## PE 18:1_16:1

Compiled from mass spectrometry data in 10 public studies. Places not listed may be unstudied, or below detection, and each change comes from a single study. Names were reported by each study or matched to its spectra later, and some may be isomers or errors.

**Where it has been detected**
blood plasma (Homo sapiens): 2 studies
feces (Homo sapiens): 1 study
MCF-7 cells (Homo sapiens): 1 study
T-47D cells (Homo sapiens): 1 study
A549 cells (Homo sapiens): 1 study
liver (Macaca fascicularis): 1 study
blood serum (Macaca fascicularis): 1 study
hepatic portal vein serum (Macaca fascicularis): 1 study
bone marrow-derived macrophages (Mus musculus): 1 study
liver (Mus musculus): 1 study
spleen (Myotis lucifugus): 1 study
spleen (Myotis lucifugus with Pseudogymnoascus destructans): 1 study
white adipose tissue (Myotis lucifugus): 1 study

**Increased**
TLR2 ligand (48 h) vs untreated [bone marrow-derived macrophages from male C57BL/6J mice]: 5.3x (n=4)
TLR4 ligand (48 h) vs untreated [bone marrow-derived macrophages from male C57BL/6J mice]: 1.5x (n=4)
TLR7 ligand (48 h) vs untreated [bone marrow-derived macrophages from male C57BL/6J mice]: 9.1x (n=4)
TLR9 ligand (48 h) vs untreated [bone marrow-derived macrophages from male C57BL/6J mice]: 11x (n=4); this study has 2 more such comparisons
TLR2 ligand (24 h) vs untreated [bone marrow-derived macrophages differentiated in culture from C57BL/6J mice]: 1.8x (n=4)
TLR7 ligand (24 h) vs untreated [bone marrow-derived macrophages differentiated in culture from C57BL/6J mice]: 2.1x (n=4)
TLR9 ligand (24 h) vs untreated [bone marrow-derived macrophages differentiated in culture from C57BL/6J mice]: 2x (n=4)
TLR2 ligand (48 h) vs untreated [bone marrow-derived macrophages differentiated in culture from C57BL/6J mice]: 5.1x (n=4); this study has 2 more such comparisons
TLR2 ligand (48 h) vs untreated, wild type [bone marrow-derived macrophages from C57BL/6J mice]: 4.3x (n=4)
TLR4 ligand (48 h) vs untreated, wild type [bone marrow-derived macrophages from C57BL/6J mice]: 1.6x (n=4)
TLR2 ligand (48 h) vs untreated, TRIF knockout [bone marrow-derived macrophages from C57BL/6J mice]: 4x (n=4)
TLR3 ligand (48 h) vs untreated, TRIF knockout [bone marrow-derived macrophages from C57BL/6J mice]: 2.2x (n=4)
TLR4 ligand (48 h) vs untreated, TRIF knockout [bone marrow-derived macrophages from C57BL/6J mice]: 3.5x (n=3)
TLR2 ligand (48 h) vs untreated [bone marrow-derived macrophages from C57BL/6J mice]: 3.5x (n=4)
TLR4 ligand (48 h) vs untreated [bone marrow-derived macrophages from C57BL/6J mice]: 2x (n=4)
TLR7 ligand (48 h) vs untreated [bone marrow-derived macrophages from C57BL/6J mice]: 4x (n=4)
TLR9 ligand (48 h) vs untreated [bone marrow-derived macrophages from C57BL/6J mice]: 4x (n=4)
TLR4 ligand vs untreated [bone marrow-derived macrophages from C57BL/6J mice, wild-type]: 2.3x (n=4)
interferon-gamma vs untreated, in IFNAR knockout cells [bone marrow-derived macrophages from C57BL/6J mice, IFNAR knockout]: 2.5x (n=4)
TLR4 ligand vs untreated, in IFNAR knockout cells [bone marrow-derived macrophages from C57BL/6J mice, IFNAR knockout]: 3.6x (n=4)
TLR4 ligand plus interferon-gamma vs untreated, in IFNAR knockout cells [bone marrow-derived macrophages from C57BL/6J mice, IFNAR knockout]: 1.6x (n=4)
chronic 10% CCl4 vs olive oil control [liver of adult male mice]: 2.2x (n=6)

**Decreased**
acetylated LDL preload vs untreated [bone marrow-derived macrophages from male C57BL/6J mice]: 1.9x (n=4)
TLR3 ligand (24 h) vs untreated [bone marrow-derived macrophages differentiated in culture from C57BL/6J mice]: 1.6x (n=4)
TLR3 ligand (48 h) vs untreated [bone marrow-derived macrophages differentiated in culture from C57BL/6J mice]: 1.7x (n=4)
TLR3 ligand (48 h) vs untreated, wild type [bone marrow-derived macrophages from C57BL/6J mice]: 2x (n=3)
TLR3 ligand vs untreated [bone marrow-derived macrophages from C57BL/6J mice, wild-type]: 1.7x (n=4)
giredestrant (7 days) vs DMSO [human MCF-7 breast cancer cells]: 2.8x (n=4)
giredestrant (14 days) vs DMSO [human MCF-7 breast cancer cells]: 2.1x (n=4)
giredestrant (1 nM, 7 days) vs DMSO [human MCF-7 breast cancer cells]: 1.9x (n=4)
giredestrant plus palbociclib (7 days) vs DMSO [human MCF-7 breast cancer cells]: 3.7x (n=4)